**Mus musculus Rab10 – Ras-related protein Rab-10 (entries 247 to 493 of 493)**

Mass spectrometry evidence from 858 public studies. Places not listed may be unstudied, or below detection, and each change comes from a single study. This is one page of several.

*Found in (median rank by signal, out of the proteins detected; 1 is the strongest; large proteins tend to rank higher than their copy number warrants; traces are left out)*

* bone marrow neutrophils [no. 1000 of 4000 (3 studies, 870 to 1300)]
* BMA3.1A7 cells [no. 1200 of 5500 (1 study)]
* mini-oocytes [no. 1300 of 6000 (1 study)]
* spermatogonia [no. 1300 of 5900 (2 studies, 1100 to 1500)]
* AML cells [no. 1200 of 5600 (1 study)]
* 3T3-L1 adipocytes [no. 910 of 3000 (1 study)]
* 2-cell embryo [no. 720 of 1800 (2 studies, 560 to 890)]
* flexor digitorum brevis muscle [no. 690 of 1700 (1 study)]
* bone marrow monocytes [no. 1100 of 4100 (1 study)]
* peritoneal exudate cells [no. 1200 of 4700 (1 study)]
* mIMCD-3 cells [no. 1200 of 5100 (2 studies)]
* motor cortex [no. 780 of 2100 (1 study)]
* CLU177 cells [no. 1100 of 4100 (1 study)]
* peripheral nerve [no. 970 of 2900 (1 study)]
* iKras PDAC cells [no. 1300 of 5100 (1 study)]
* sperm [no. 1200 of 4200 (3 studies, 930 to 1900)]
* aortic arch [no. 800 of 1900 (2 studies, 640 to 960)]
* heart infarct border zone [no. 980 of 2900 (1 study)]
* bone marrow-derived dendritic cells [no. 990 of 2900 (2 studies, 680 to 1300)]
* forebrain excitatory neurons [no. 1300 of 4700 (1 study)]
* reprogrammed hepatocytes [no. 1100 of 3800 (1 study)]
* Pfa1 cells [no. 1200 of 4100 (1 study)]
* N9 microglia [no. 1500 of 6300 (1 study)]
* Hoxb8-FL cells [no. 970 of 2600 (1 study)]
* activated B cells [no. 1700 of 7800 (2 studies, 910 to 2400)]
* 1-cell embryo [no. 850 of 2000 (2 studies, 570 to 1100)]
* tail tendon [no. 930 of 2300 (1 study)]
* preCFU-E bone marrow progenitors [no. 1300 of 4400 (1 study)]
* fibroblasts [no. 1600 of 6400 (2 studies, 800 to 2300)]
* TtT/GF cells [no. 880 of 2000 (1 study)]
* Hepa 1-6 cells [no. 1600 of 6100 (2 studies, 1400 to 1700)]
* cecum [no. 1300 of 4200 (1 study)]
* kidney medullary cells [no. 1300 of 4200 (1 study)]
* cardiac endothelial cells [no. 940 of 2100 (1 study)]
* intestinal smooth muscle [no. 630 of 960 (1 study)]
* rod photoreceptors [no. 660 of 1100 (1 study)]
* synovial fluid [no. 900 of 2000 (1 study)]
* MEF cells [no. 1500 of 5100 (1 study)]
* inhibitory forebrain neurons [no. 1300 of 3800 (1 study)]
* CT26 cells [no. 960 of 2100 (1 study)]
* 8-cell embryo [no. 1000 of 2400 (3 studies, 600 to 2300)]
* spermatocytes [no. 1800 of 7000 (1 study)]
* kidney cortex [no. 890 of 1700 (2 studies, 770 to 1000)]
* lung fibroblasts [no. 1800 of 7100 (1 study)]
* KP-1 cells [no. 1300 of 3600 (1 study)]
* 4-cell embryo [no. 980 of 2000 (3 studies, 500 to 2100)]
* lung tumor [no. 1500 of 5000 (2 studies, 1400 to 1700)]
* LSK hematopoietic stem and progenitor cells [no. 850 of 1500 (1 study)]
* saliva [no. 1200 of 2700 (1 study)]
* gastruloids [no. 1600 of 5000 (1 study)]
* induced regulatory T cells [no. 1400 of 3800 (1 study)]
* late 2-cell embryo [no. 1600 of 5200 (2 studies, 780 to 2400)]
* lineage-negative bone marrow cells [no. 1400 of 4000 (1 study)]
* hepatoma cells [no. 2100 of 8600 (1 study)]
* embryonic stem cells [no. 1600 of 5000 (25 studies, middle half 1100 to 1900)]
* Th2 cells [no. 1900 of 7200 (2 studies, 1600 to 2300)]
* colonic mucus [no. 900 of 1500 (1 study)]
* kidney (Mus musculus with Mouse kidney parvovirus) [no. 1000 of 2100 (1 study)]
* Th17 cells [no. 1600 of 4600 (2 studies, 1400 to 1800)]
* neocortex [no. 1700 of 5100 (1 study)]
* preMegE bone marrow progenitors [no. 1500 of 4200 (1 study)]
* NCU10K cells [no. 1400 of 3600 (1 study)]
* pre-B cells [no. 1300 of 3000 (2 studies, 1100 to 1500)]
* neural progenitor cells [no. 1500 of 4000 (2 studies, 650 to 2300)]
* AML12 cells [no. 1500 of 4100 (3 studies, 830 to 1600)]
* primary hepatocytes [no. 1700 of 4900 (2 studies, 1100 to 2300)]
* γδT17 cells [no. 1900 of 6100 (1 study)]
* blood progenitor cells [no. 2200 of 8300 (1 study)]
* immortalized bone marrow-derived macrophages [no. 1600 of 4400 (5 studies, 1300 to 1700)]
* round spermatids [no. 2000 of 6100 (2 studies, 1900 to 2000)]
* lacrimal gland [no. 960 of 1500 (1 study)]
* blastocyst [no. 1700 of 4300 (4 studies, 980 to 3800)]
* late 1-cell embryo [no. 1900 of 5200 (2 studies, 940 to 2900)]
* lung tumor-derived cells [no. 1200 of 2000 (1 study)]
* KPK cells [no. 1700 of 3700 (1 study)]
* small intestine [no. 2200 of 6000 (2 studies, 1200 to 3200)]
* cecal submucosal edema [no. 1400 of 2100 (1 study)]
* renal proximal tubule cells [no. 1400 of 2000 (1 study)]
* alveolar type 2 cells [no. 1900 of 3700 (1 study)]
* cerebrospinal fluid [no. 1500 of 2200 (1 study)]
* spleen T cells [no. 1800 of 3300 (1 study)]
* gonadal adipose tissue [no. 2700 of 6400 (1 study)]
* E0771 cells [no. 2600 of 6000 (1 study)]
* muscle satellite cells [no. 1800 of 2700 (1 study)]
* retinal progenitor cells [no. 2600 of 4700 (1 study)]
* CGR8 cells [no. 2900 of 6000 (1 study)]
* activated CD4+ T cells [no. 2600 of 4600 (2 studies, 2200 to 3000)]
* large intestine [no. 3500 of 7300 (1 study)]

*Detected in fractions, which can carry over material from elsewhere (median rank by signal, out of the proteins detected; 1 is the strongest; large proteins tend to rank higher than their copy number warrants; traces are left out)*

* T-cell blasts, T-cell immunological synaptosomes [no. 62 of 3300 (1 study)]
* T-cell blasts, exosomes [no. 100 of 3100 (1 study)]
* hippocampus, cytosol [no. 180 of 7800 (1 study)]
* cerebral cortex, cytosol [no. 190 of 8200 (1 study)]
* cortical neuron neurites, neurites [no. 140 of 4500 (1 study)]
* cerebral cortex, synaptosomes [no. 210 of 8100 (1 study)]
* brown adipocytes, mitochondria [no. 140 of 3200 (1 study)]
* small intestinal epithelial cells, membranes [no. 220 of 6400 (1 study)]
* cortical neurons, membranes [no. 120 of 1900 (1 study)]
* brain and spinal cord, myelin [no. 210 of 4400 (1 study)]
* bone marrow-derived macrophages, phagosomes [no. 150 of 2100 (1 study)]
* cultured cancer cell lines, extracellular vesicles [no. 130 of 1400 (1 study)]
* HCA1 hepatocellular carcinoma cells, extracellular vesicles [no. 84 of 560 (1 study)]
* hepatic stellate cells, membranes [no. 230 of 3900 (1 study)]
* K7M2 cells, extracellular vesicles [no. 98 of 700 (1 study)]
* 67NR cells, extracellular vesicles [no. 90 of 510 (1 study)]
* striatum, synaptic membranes [no. 210 of 2700 (2 studies, 93 to 330)]
* mesothelial cells, membranes [no. 320 of 6000 (1 study)]
* hippocampus, synaptic membranes [no. 220 of 2900 (1 study)]
* sciatic nerve, myelin [no. 130 of 1000 (1 study)]
* brain endothelial cells, extracellular vesicles [no. 300 of 4900 (1 study)]
* striatum synaptosomes, synaptosomes [no. 220 of 2500 (1 study)]
* cerebellum, synaptic membranes [no. 240 of 3000 (1 study)]
* liver, cytoplasm [no. 360 of 6600 (1 study)]
* brain, myelin [no. 140 of 1000 (3 studies, 130 to 140)]
* prefrontal cortex, synaptic membranes [no. 250 of 3100 (1 study)]
* cortical neuron soma, soma [no. 340 of 5800 (1 study)]
* hippocampus, synaptosomes [no. 290 of 4000 (4 studies, 180 to 420)]
* bone marrow, membranes [no. 430 of 8500 (1 study)]
* GT1-7 cells, light organelle pellet [no. 280 of 3500 (1 study)]
* C2C12 cells, cytoplasm [no. 400 of 6900 (1 study)]
* striatum, synaptosomes [no. 480 of 7800 (1 study)]
* hippocampus, P2 membrane fraction [no. 310 of 2900 (1 study)]
* TKE2 cells, extracellular vesicles [no. 200 of 1200 (1 study)]
* hippocampus, autophagic vesicles [no. 250 of 1800 (1 study)]
* brain microvessels, microvascular fragments [no. 550 of 9100 (1 study)]
* B16-F10 cells, extracellular vesicles [no. 220 of 1400 (2 studies, 66 to 380)]
* heart, membranes [no. 310 of 2700 (1 study)]
* skeletal muscle, soluble fraction [no. 330 of 3100 (1 study)]
* heart left ventricle, soluble fraction [no. 370 of 3800 (1 study)]
* splenic dendritic cells, plasma membrane [no. 230 of 1400 (1 study)]
* brain, extracellular vesicles [no. 260 of 1700 (4 studies, 220 to 330)]
* cytotoxic T cells, extracellular vesicles [no. 250 of 1500 (1 study)]
* cerebral cortex, synaptic fraction [no. 260 of 1700 (1 study)]
* E0771 LM2 cells, plasma membrane [no. 380 of 3300 (1 study)]
* lung, nuclear extract [no. 560 of 7400 (1 study)]
* RAW264.7 cells, exosomes [no. 190 of 790 (1 study)]
* skeletal muscle, mitochondria [no. 230 of 1000 (1 study)]
* cortical neurons, axons [no. 250 of 1100 (1 study)]
* pluripotent stem cells, chromatin [no. 560 of 5600 (1 study)]
* gastrocnemius muscle, soluble fraction [no. 500 of 4300 (1 study)]
* Melan-A cells, extracellular vesicles [no. 220 of 830 (1 study)]
* inferior colliculus, synaptosome-enriched P2 fraction [no. 540 of 4700 (1 study)]
* cerebral cortex, synaptic membranes [no. 260 of 1100 (1 study)]
* brain, mitochondria [no. 390 of 2400 (3 studies, 140 to 640)]
* brain, membranes [no. 520 of 4000 (2 studies, 170 to 870)]
* retina, membranes [no. 540 of 4200 (1 study)]
* heart, mitochondria [no. 340 of 1600 (4 studies, 240 to 380)]
* synaptosomes [no. 400 of 2300 (2 studies, 380 to 430)]
* skeletal muscle, integral membranes [no. 280 of 1100 (1 study)]
* dermal microvascular endothelial cells, extracellular vesicles [no. 490 of 3300 (1 study)]
* GT1-7 cells, mitochondria [no. 500 of 3400 (1 study)]
* embryonic fibroblasts, membranes [no. 540 of 3700 (1 study)]
* cerebellar neurons, axons [no. 300 of 1100 (1 study)]
* B16-F1 cells, extracellular vesicles [no. 340 of 1500 (1 study)]
* brain, synaptosomes [no. 380 of 1800 (1 study)]
* brown adipose tissue, mitochondria [no. 490 of 2900 (2 studies, 400 to 580)]
* cerebral cortex, synaptoneurosomes [no. 680 of 5500 (2 studies, 390 to 970)]
* RAW264.7 cells, phagosomes [no. 520 of 2800 (1 study)]
* hippocampus, FACS-sorted mossy fiber synaptosomes [no. 510 of 2400 (1 study)]
* J774 macrophages, light membranes [no. 590 of 3100 (1 study)]
* MC3T3-E1 cells, matrix vesicles [no. 440 of 1600 (1 study)]
* B16-F1R2 cells, extracellular vesicles [no. 440 of 1500 (1 study)]
* adipocytes, extracellular vesicles [no. 470 of 1800 (1 study)]
* liver, nuclear extract [no. 920 of 6500 (1 study)]
* iKras PDAC cells, OOPS organic phase [no. 610 of 2800 (1 study)]
* spleen, integral membranes [no. 560 of 2200 (1 study)]
* forebrain, integral membranes [no. 530 of 1900 (1 study)]
* MH-S cells, extracellular vesicles [no. 790 of 4300 (1 study)]
* frontal cortex, synaptosomes [no. 670 of 3000 (1 study)]
* urinary bladder, integral membranes [no. 530 of 1800 (1 study)]
* spinal cord, insoluble fraction [no. 760 of 3800 (1 study)]
* lung, integral membranes [no. 620 of 2200 (1 study)]
* kidney, nuclear extract [no. 1100 of 7200 (1 study)]
* brain, synaptoneurosomes [no. 890 of 4300 (1 study)]
* heart, decellularized extracellular matrix [no. 710 of 2600 (1 study)]
* C2C12 cells, nucleus [no. 1100 of 5800 (1 study)]
* retina photoreceptor segments, photoreceptor segments [no. 780 of 3000 (1 study)]
* lung, extracellular vesicles [no. 730 of 2600 (1 study)]
* induced regulatory T cells, cell surface [no. 690 of 2400 (1 study)]
* stem cells, chromatin [no. 950 of 4300 (1 study)]
* liver, mitochondria [no. 750 of 2600 (2 studies, 670 to 820)]
* liver, membranes [no. 880 of 3500 (1 study)]
* gonadal white adipocytes, culture medium [no. 1400 of 6900 (1 study)]
* primary myoblasts, cytoplasm [no. 1100 of 3800 (1 study)]
* embryonic stem cells, chromatin [no. 1300 of 5700 (2 studies, 550 to 2100)]
* bone marrow, cytoplasm [no. 2000 of 7300 (1 study)]

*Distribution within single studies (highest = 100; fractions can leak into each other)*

* liver 100, spleen 25, telencephalon 23, kidney 22, down to heart 16
* brain 100, kidney 46, liver 43
* kidney 100, lung 66, spleen 64, thymus 39
* 4-cell embryo 100, 8-cell embryo 90, MII oocytes 87, late 2-cell embryo 82, down to blastocyst 47
* brain 100, kidney 50, liver 45
* brain 100, lung 62, stomach 52, gonadal adipose tissue 50, down to kidney 15
* dorsal spinal cord 100, sciatic nerve 63, dorsal root ganglion 60, paw skin 39
* fractions of 4T1 cells: blebbisomes 100, large extracellular vesicles 73, small extracellular vesicles 58, motile vesicles 36, down to 2800 g pellet 35

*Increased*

* aorta segments of adult male Apoe-/- mice | angiotensin II infusion vs saline | 1.6× (n=48)
* aorta of Ldlr-deficient mice | high-fat diet vs regular chow diet, 3 months | 1.6× (n=4)
* primary B cells from mouse lymph nodes | activated vs naive | 1.6× (n=3)
* mouse embryonic fibroblasts and early iPSC colonies during reprogramming with Yamanaka factors | CYLD-deficient vs wild-type, day 3 of reprogramming | 1.6× (n=3)
* forepaws of mice | RDEB vs wild type, 3-4 weeks old | 3.7× (n=3)
* Percoll-purified mitochondria from hearts of mice | Polrmt knockout vs control | 2× (n=9)
* Percoll-purified mitochondria from hearts of mice | Tfam knockout vs control | 1.6× (n=2)
* Percoll-purified mitochondria from hearts of mice | Mterf4 knockout vs control | 2.1× (n=4)
* neutrophils differentiated from mouse Hoxb8 cells for 4 days vs mouse Hoxb8 cell-derived progenitors, before differentiation | day 4 neutrophils vs day 0 progenitors, control cells | 1.8× (n=3)
* inguinal white adipose tissue of adult male C57BL/6J mice | high-fat diet-induced obesity vs chow-fed control | 1.8× (n=5)
* macrophages differentiated in culture from mouse Hoxb8 progenitors with M-CSF | poly(I:C) (10 µg/ml, 24 h) vs untrained | 1.5× (n=4)
* mouse embryonic fibroblast (MEF) cells | osmotic stress (sucrose 450 mosm/L, 24 h) vs control medium, both mock transfected | 1.5× (n=5)
* mouse embryonic fibroblast (MEF) cells | osmotic stress (sucrose 450 mosm/L, 24 h) vs control medium, both Bpgm knockdown | 1.6× (n=5)
* neocortex lysate of CD-1 mice | E15.5 vs E14 | 1.8× (n=3)
* primary myoblasts isolated from mouse gastrocnemius muscle and expanded in culture | ERK inhibitor (24 h) vs DMSO | 1.9× (n=3)
* phagosomes isolated from RAW264.7 mouse macrophages | IFN-γ activation vs resting | 3.6× (n=3)
* sorted male germ cells from mouse testis | zygotene vs leptotene spermatocytes | 2× (n=3)
* spleen of C57BL/6J mice | 4 weeks vs 1 week of age | 1.6× (n=10)

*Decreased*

* conditioned medium of lethally irradiated mouse 3T3-J2 fibroblast feeder cells | low-quality vs standard-quality feeder layer, medium at 6 h | quantified only in SQ 6 h (n=3)
* secreted proteins in concentrated culture supernatant of mouse 9091 pancreatic cancer cells | trametinib plus nintedanib (3 days) vs untreated | 2.8× (n=3)
* splenic follicular B cells from mice, sorted and activated in culture with anti-IgM and IL-4 for 24 h | Myc knockout vs control | 1.6× (n=3)
* blastocysts from C57BL/6J female x PWK/PhJ male mice, cultured in vitro from 8-cell embryos vs full-grown oocytes of C57BL/6J female mice | blastocyst vs full-grown oocyte | 2.8× (n=2)
* anti-CD3-activated CD8 T cells from spleens of OT-I/Cas9 mice, expanded in culture | Tmed10 knockout vs non-targeting control sgRNA | 1.9× (n=6)
* NP-40 soluble fraction of left ventricles of 14-17 week old mice | Rbm20 R636Q knock-in vs wild type | 1.3× (n=6)
* immortalized mouse macrophages with CRISPR MARCKS knockout | LPS (6 h) vs untreated, in MARCKS knockout cells | 1.5× (n=3)
* CD11b-positive microglia isolated from cerebrum of mice | APP NL-G-F knock-in vs wild type, 12 months old | 1.7× (n=3)
* oocyte-like cells (mini-oocytes) induced in culture from mouse embryonic stem cells vs fully grown oocytes collected from ovaries of mice | 4F mini-oocytes (day 21) vs in vivo fully grown oocytes | 2.4× (n=3)
* tibialis anterior skeletal muscle of adult mice | p300/CBP double knockout (day 5) vs wild type | 1.3× (n=3)

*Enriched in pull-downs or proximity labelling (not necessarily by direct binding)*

* streptavidin pull-downs of biotinylated proteins from isolated cortical blood vessels of adult mice with astrocyte-specific AAV expression | astrocyte TurboID endfoot pull-down vs tdTomato control pull-down, both LPS-injected | 2.8× (n=3)
* Strep-Tactin pull-downs from short-term expanded primary CD4+ T cells of mice | CD5-OST pull-down vs wild-type control pull-down, not stimulated | 7.6× (n=3)
* Strep-Tactin pull-downs from short-term expanded primary CD4+ T cells of mice | CD5-OST pull-down vs wild-type control pull-down, anti-CD3 and anti-CD4 stimulation for 30 s | 9.5× (n=3)
* Strep-Tactin pull-downs from short-term expanded primary CD4+ T cells of mice | CD5-OST pull-down vs wild-type control pull-down, pervanadate for 300 s | 7.6× (n=3)

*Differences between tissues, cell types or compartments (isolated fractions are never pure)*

* extracellular vesicles from mouse 4T1 breast cancer cells | MoVes vs large EVs | 2.3× lower (n=3)
* Mus musculus | brain capillary fraction vs whole brain lysate | 1.6× lower (n=4)
* Mus musculus | isolated brain endothelial cells vs full brain tissue | 2× lower (n=4)
* Mus musculus | dorsal spinal cord vs dorsal root ganglia | 1.7× higher (n=6)
* FACS-sorted cells from mouse embryonic stem cell-derived gastruloids | BFP-positive vs reporter-negative cells | 1.5× lower (n=3)
* Mus musculus | kidney vs brain | 2.2× lower (n=2)
* Mus musculus | kidney vs brain | 2× lower (n=2)
* Mus musculus | liver vs kidney | 3.8× higher (n=4)
* Mus musculus | liver vs brain | 2.3× lower (n=2)
* Mus musculus | liver vs brain | 2.2× lower (n=2)
* Mus musculus | lung vs kidney | 1.7× lower (n=3)
* Mus musculus membranes | lung vs liver | 2.8× higher (n=3)
* Mus musculus nuclear extract | lung vs liver, ZT7 | 1.8× higher (n=3)
* Mus musculus | sorted mast cells vs total peritoneal exudate cells | 2.6× higher (n=6)
* Mus musculus | outer nuclear layer vs photoreceptor segments, in control mice | 1.5× lower (n=6)
* Mus musculus T-cell blasts | TIS vs parental cell lysate | 12× higher (n=3)
* Mus musculus T-cell blasts | exosomes vs parental cell lysate | 9.8× higher (n=3)
* Mus musculus T-cell blasts | TIS vs parental cell lysate | 11× higher (n=3)
* Mus musculus T-cell blasts | exosomes vs parental cell lysate | 8.6× higher (n=3)
* Mus musculus | thymus vs spleen | 1.9× lower (n=3)

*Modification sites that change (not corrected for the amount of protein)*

* T73 phosphorylation (P61027): hippocampus of 4-week-old mice | TrkC D240A;D242A knock-in vs wild type | 1.5× higher (n=4)
* T73 phosphorylation (P61027): mouse NIH3T3 cell clones stably expressing human Erk1 | day 3 vs day 1 after plating, Erk1 R84H | 3.3× lower (n=3)